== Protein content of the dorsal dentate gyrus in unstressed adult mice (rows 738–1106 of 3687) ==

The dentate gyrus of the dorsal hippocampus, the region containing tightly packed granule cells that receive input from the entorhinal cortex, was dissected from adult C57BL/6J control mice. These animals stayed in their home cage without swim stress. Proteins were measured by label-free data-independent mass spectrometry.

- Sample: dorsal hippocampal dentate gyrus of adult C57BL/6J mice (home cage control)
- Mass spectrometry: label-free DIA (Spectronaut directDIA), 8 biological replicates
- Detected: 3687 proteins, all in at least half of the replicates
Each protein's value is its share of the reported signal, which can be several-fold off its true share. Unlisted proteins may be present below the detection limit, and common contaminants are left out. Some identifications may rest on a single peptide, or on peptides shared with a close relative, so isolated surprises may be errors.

- Ncald: 0.022%
- Txn: 0.022%
- Ppa1: 0.022%
- Fbxo2: 0.022%
- Tpt1: 0.022%
- Hmgb1: 0.022%
- Bphl: 0.022%
- Nt5dc3: 0.022%
- Acsl6: 0.022%
- Hnrnph1: 0.021%
- Scg2: 0.021%
- Calb1: 0.021%
- Mtrex: 0.021%
- Psmc2: 0.021%
- Snph: 0.021%
- Rpl27: 0.021%
- Eps15l1: 0.021%
- Rnpep: 0.021%
- Chchd3: 0.021%
- Nars1: 0.021%
- Brk1: 0.021%
- Golga2: 0.021%
- Gna11: 0.021%
- Lap3: 0.021%
- Gps1: 0.021%
- Eif2s1: 0.021%
- Fabp5: 0.021%
- Bpnt1: 0.021%
- Bcat1: 0.021%
- Slc6a11: 0.021%
- Stmn1: 0.021%
- Eef1b: 0.021%
- Maoa: 0.021%
- Numbl: 0.021%
- Stx7: 0.021%
- Set: 0.021%
- Nbea: 0.021%
- Pacs1: 0.021%
- Pgls: 0.021%
- Rps5: 0.021%
- Clu: 0.021%
- Ppp2r5e: 0.021%
- Pafah1b2: 0.021%
- Rbm14: 0.021%
- Ndufa6: 0.02%
- Gars1: 0.02%
- Ttyh1: 0.02%
- Reps1: 0.02%
- Rps19: 0.02%
- Arl6ip5: 0.02%
- Rpl18a: 0.02%
- Glod4: 0.02%
- Sccpdh: 0.02%
- Macroh2a1: 0.02%
- Rpl23: 0.02%
- Scrn1: 0.02%
- Srr: 0.02%
- Ampd2: 0.02%
- Calb2: 0.02%
- Pkp4: 0.02%
- Cd47: 0.02%
- Capn2: 0.02%
- Ncl: 0.02%
- Dync1li1: 0.02%
- Hnrnpa1: 0.02%
- Tpp2: 0.02%
- Pgd: 0.02%
- Dhx9: 0.02%
- Septin11: 0.02%
- Prkar2a: 0.02%
- Ranbp1: 0.02%
- Madd: 0.02%
- Atic: 0.02%
- Grin2b: 0.02%
- Csnk2a1: 0.02%
- Ak4: 0.02%
- Hnrnpul2: 0.02%
- Mpc2: 0.02%
- Erc2: 0.02%
- Vat1: 0.02%
- Ddost: 0.02%
- Phyhipl: 0.02%
- Akap5: 0.02%
- Ndrg4: 0.02%
- Matr3: 0.02%
- Prkar2b: 0.02%
- Rpl10a: 0.02%
- C1qbp: 0.019%
- Psmc1: 0.019%
- Rab10: 0.019%
- Epdr1: 0.019%
- Apoo: 0.019%
- Gng3: 0.019%
- Afg3l2: 0.019%
- Myadm: 0.019%
- Glrx: 0.019%
- Csnk2b: 0.019%
- Cct4: 0.019%
- Maob: 0.019%
- Acsbg1: 0.019%
- Rpl5: 0.019%
- Rpl4: 0.019%
- Cttnbp2: 0.019%
- Actn4: 0.019%
- Shank3: 0.019%
- Snx3: 0.019%
- Lingo1: 0.019%
- Vcan: 0.019%
- Mthfd1l: 0.019%
- Rplp1: 0.019%
- Mthfd1: 0.019%
- Alcam: 0.019%
- Fahd2a: 0.019%
- Rab11b: 0.019%
- Ass1: 0.019%
- Gng2: 0.019%
- Hpcal1: 0.019%
- Idh2: 0.019%
- Vapa: 0.019%
- Angel2: 0.019%
- Hadha: 0.019%
- Sugt1: 0.019%
- Rplp2: 0.019%
- Rab6a: 0.019%
- Rapgef2: 0.019%
- Rpl35: 0.019%
- Ndufa7: 0.019%
- Epn1: 0.019%
- Psmc4: 0.018%
- Wdr37: 0.018%
- Wars1: 0.018%
- Shank1: 0.018%
- Aqp4: 0.018%
- Npm1: 0.018%
- Trappc3: 0.018%
- Aldh3a2: 0.018%
- Ndufa8: 0.018%
- Vwa8: 0.018%
- Rnh1: 0.018%
- Ube2k: 0.018%
- Nt5c: 0.018%
- Plpbp: 0.018%
- Erp29: 0.018%
- Gna13: 0.018%
- Hsd17b10: 0.018%
- Elob: 0.018%
- Rpl17: 0.018%
- Psmb5: 0.018%
- Nckipsd: 0.018%
- Anxa7: 0.018%
- Ptprd: 0.018%
- Cd200: 0.018%
- Adh5: 0.018%
- Rpl8: 0.018%
- Arhgef2: 0.018%
- Cyfip1: 0.018%
- Ilf2: 0.018%
- Snta1: 0.018%
- Gk: 0.018%
- Ddx39b: 0.018%
- Psmc3: 0.018%
- Dnm3: 0.018%
- Ndufs4: 0.017%
- Atp2b4: 0.017%
- Srm: 0.017%
- Rps10: 0.017%
- Timm13: 0.017%
- Marcks: 0.017%
- Osbpl1a: 0.017%
- Ppp2r5c: 0.017%
- Endod1: 0.017%
- Rab6b: 0.017%
- Arl3: 0.017%
- H1-5: 0.017%
- Thop1: 0.017%
- Pip4k2b: 0.017%
- Vps29: 0.017%
- Arpc5: 0.017%
- Fis1: 0.017%
- Mob4: 0.017%
- Kcnma1: 0.017%
- Cyb5r3: 0.017%
- Mtnd1: 0.017%
- Fkbp2: 0.017%
- Psma7: 0.017%
- Pa2g4: 0.017%
- C1qb: 0.017%
- Micos13: 0.017%
- Aifm1: 0.017%
- Gsr: 0.017%
- Cst3: 0.017%
- Slc25a13: 0.017%
- Dtd1: 0.017%
- Ctbp1: 0.017%
- Pacsin2: 0.017%
- Kctd12: 0.017%
- Insrr: 0.017%, detected in 7 of 8
- Rock2: 0.017%
- Vps26b: 0.017%
- Scamp1: 0.017%
- Hibadh: 0.017%
- Rab3b: 0.016%
- Ptpn11: 0.016%
- Snrpd2: 0.016%
- Rps12: 0.016%
- Cops8: 0.016%
- Mat2a: 0.016%
- Rdh14: 0.016%
- Psmb7: 0.016%
- Ilf3: 0.016%
- Lrrc57: 0.016%
- Them4: 0.016%
- Ppfia3: 0.016%
- Ctnnd2: 0.016%
- Prep: 0.016%
- Hexb: 0.016%
- Hgs: 0.016%
- Acaa2: 0.016%
- Srsf2: 0.016%
- Pex5l: 0.016%
- Prpsap2: 0.016%
- Dctn1: 0.016%
- Hadh: 0.016%
- Pdcd6: 0.016%
- Txlna: 0.016%, detected in 7 of 8
- Pclo: 0.016%
- Arf5: 0.016%
- Myh10: 0.016%
- Cpe: 0.016%
- Mtch1: 0.016%
- Unc13a: 0.016%
- Cadm1: 0.016%
- Dlgap1: 0.016%
- Septin2: 0.016%
- Sh3bgrl3: 0.016%
- Rims1: 0.016%
- Nlgn3: 0.016%
- Pcp4: 0.016%
- Ap3d1: 0.016%
- Papss1: 0.016%
- Camkk1: 0.015%
- Cse1l: 0.015%
- Strn: 0.015%
- Cab39: 0.015%
- Fbxl16: 0.015%
- Shisa7: 0.015%
- Tmem33: 0.015%
- Rpl36a: 0.015%
- Pdk3: 0.015%
- Naxd: 0.015%
- Dusp3: 0.015%
- Ykt6: 0.015%
- Src: 0.015%
- Dcps: 0.015%
- Mtx2: 0.015%
- Decr1: 0.015%
- Ptbp2: 0.015%
- Psmb4: 0.015%
- Eif3c: 0.015%
- Gpr158: 0.015%
- Mat2b: 0.015%
- L2hgdh: 0.015%
- Sub1: 0.015%
- Rps17: 0.015%
- Cops2: 0.015%
- Pck2: 0.015%
- Atl1: 0.015%
- Nrxn1: 0.015%
- Abi1: 0.015%
- Agpat1: 0.015%
- Hsd17b8: 0.015%
- Acadl: 0.015%
- Cdk5: 0.015%
- Hint2: 0.015%
- Tmem11: 0.015%
- Ndufb6: 0.015%
- Snrpf: 0.015%
- Gad2: 0.015%
- Prxl2b: 0.015%
- Tollip: 0.015%
- Sbf1: 0.015%
- Cdc37: 0.015%
- Rab5a: 0.015%
- Kif1a: 0.014%
- Gnb5: 0.014%
- Stxbp5: 0.014%
- Ppm1h: 0.014%
- Cul3: 0.014%
- Psmc6: 0.014%
- Lmnb1: 0.014%
- Prkcsh: 0.014%
- Mtx1: 0.014%
- Caskin1: 0.014%
- Blmh: 0.014%
- Myh9: 0.014%
- Eif4b: 0.014%
- Me3: 0.014%
- Hars1: 0.014%
- Slc25a23: 0.014%
- Sec23a: 0.014%
- Sec22b: 0.014%
- Rap1a: 0.014%
- Gnai2: 0.014%
- Eprs1: 0.014%
- Eif4h: 0.014%
- Usp9x: 0.014%
- Ppp5c: 0.014%
- Me1: 0.014%
- Rps26: 0.014%
- Arhgdia: 0.014%
- Stx12: 0.014%
- Cacna2d3: 0.014%
- Rasal1: 0.014%
- Lmnb2: 0.014%
- Agk: 0.014%
- Vapb: 0.014%
- Ptms: 0.014%, detected in 4 of 8
- Prmt1: 0.014%
- Rpn1: 0.014%
- Ap3m2: 0.014%
- Rps20: 0.014%
- Mtarc2: 0.014%
- Rpl34: 0.014%
- Kiaa0513: 0.014%
- Aldh7a1: 0.014%
- Twf2: 0.014%
- Septin9: 0.014%
- Lrpprc: 0.014%
- Znf638: 0.014%
- Snd1: 0.014%
- Camk1d: 0.014%
- Cep170: 0.014%
- Apex1: 0.014%
- Gng4: 0.014%
- Hap1: 0.014%
- Rpl15: 0.014%
- Psmd2: 0.014%
- Efhd2: 0.014%
- Nceh1: 0.014%
- Rars1: 0.014%
- Cpne4: 0.014%
- Phactr1: 0.014%
- P4hb: 0.014%
- Scai: 0.013%
- Psmc5: 0.013%
- Tmem65: 0.013%
- Appl1: 0.013%
- Iqsec2: 0.013%
- Hyou1: 0.013%
- Trim28: 0.013%
- Adgrl1: 0.013%
- Clasp2: 0.013%
- Elmo2: 0.013%
- Capns1: 0.013%
- Fxyd7: 0.013%, detected in 5 of 8
- Lin7c: 0.013%
- M6pr: 0.013%
- Pitpnm2: 0.013%
- Pde1b: 0.013%
- Lypla2: 0.013%
- Dnaja3: 0.013%
- Adss2: 0.013%
- Rpl32: 0.013%
- Gpx4: 0.013%
- Anxa11: 0.013%
- Lgalsl: 0.013%
- Rgs7: 0.013%
- Iqgap2: 0.013%
- Lrp1: 0.013%